Title: 1-phosphatidylinositol 4,5-bisphosphate phosphodiesterase delta-1 (Plcd1), Rattus norvegicus [P10688]

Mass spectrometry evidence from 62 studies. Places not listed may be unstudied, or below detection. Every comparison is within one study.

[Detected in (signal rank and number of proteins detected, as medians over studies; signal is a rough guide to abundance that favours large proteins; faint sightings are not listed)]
• trigeminal ganglion [no. 180 of 4800 (1 study)]
• RCS cells [no. 470 of 3400 (1 study)]
• C6 cells [no. 490 of 1300 (1 study)]
• frontal cortex [no. 1100 of 5800 (2 studies, 960 to 1300)]
• heart ventricle [no. 710 of 2100 (1 study)]
• right ventricle [no. 1300 of 5300 (1 study)]
• left ventricle [no. 1300 of 5400 (1 study)]
• cardiomyocyte-neuron co-culture [no. 900 of 2500 (1 study)]
• cardiac fibroblasts [no. 960 of 2800 (1 study)]
• left atrium [no. 1600 of 5600 (1 study)]
• bone marrow mesenchymal stromal cells [no. 1800 of 7300 (1 study)]
• heart [no. 1400 of 4200 (7 studies, 990 to 2000)]
• right atrium [no. 1700 of 5700 (1 study)]
• NR8383 cells [no. 1300 of 3600 (2 studies, 780 to 1900)]
• glomerulus [no. 1800 of 6200 (1 study)]
• lateral septum [no. 1400 of 3800 (1 study)]
• medial prefrontal cortex [no. 1600 of 4500 (1 study)]
• spinal cord [no. 1900 of 5500 (4 studies, 1600 to 3200)]
• heart left ventricle [no. 1600 of 3400 (3 studies, 800 to 1700)]
• lung [no. 2000 of 5100 (3 studies, 1400 to 2400)]
• cardiomyocytes [no. 1900 of 4200 (2 studies, 1500 to 2300)]
• hippocampus [no. 2100 of 4800 (7 studies, 860 to 3000)]
• medial amygdala [no. 2000 of 4500 (1 study)]
• oligodendrocyte precursor cells [no. 1900 of 3400 (1 study)]
• kidney tubules [no. 2500 of 5900 (1 study)]
• brain [no. 1800 of 3300 (5 studies, 1500 to 2100)]
• cultured neuronal cells [no. 2700 of 6300 (1 study)]
• cerebral cortex [no. 2100 of 3900 (1 study)]
• neocortex [no. 1900 of 3300 (1 study)]
• PC12 cells [no. 2100 of 3600 (3 studies, 1000 to 2400)]
• cortical neurons [no. 2400 of 4700 (1 study)]
• primitive heart tube [no. 2900 of 7100 (1 study)]
• astrocytes [no. 2300 of 3700 (1 study)]
• neurointermediate lobe of pituitary [no. 3300 of 7400 (2 studies, 2800 to 3700)]
• liver [no. 2500 of 4100 (1 study)]
• submandibular gland [no. 2700 of 4700 (1 study)]
• nucleus accumbens [no. 3100 of 5900 (2 studies, 3000 to 3100)]
• cerebellar white matter [no. 3200 of 4900 (1 study)]
• cerebellum molecular layer [no. 3300 of 5100 (1 study)]
• kidney [no. 4400 of 7600 (2 studies)]
• heart primordium [no. 4600 of 7200 (1 study)]

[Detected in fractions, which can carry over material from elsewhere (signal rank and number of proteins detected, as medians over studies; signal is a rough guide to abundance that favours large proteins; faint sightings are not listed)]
• frontal cortex, synaptosomes [no. 1600 of 6700 (1 study)]

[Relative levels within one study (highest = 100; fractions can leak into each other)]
• lung 100, skeletal muscle 63, testis 35, kidney 26

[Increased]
• right brain hemisphere of postnatal day 7 Wistar rat pups; hypoxia-ischemia with placebo vs sham surgery: 1.9-fold (n=12)
• neonatal rat ventricular myocytes in culture; Tbx18 transduction vs GFP transduction: 1.5-fold (n=5)

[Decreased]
• colonic epithelial cells isolated from male Wistar Munich rats; bile acid diet (1% w/w, 10 days) vs control diet: 1.3-fold (n=5)

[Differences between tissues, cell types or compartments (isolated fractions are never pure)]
• Rattus norvegicus; cardiac fibroblasts vs cardiomyocytes: 2.1-fold higher (n=3)
• Rattus norvegicus; kidney vs lung: 5.2-fold lower (n=8, technical repeats)
• Rattus norvegicus; lung vs kidney: 3.4-fold higher (n=4)
• heart tissue of rats; right atrium vs right ventricle: 1.8-fold lower (n=3)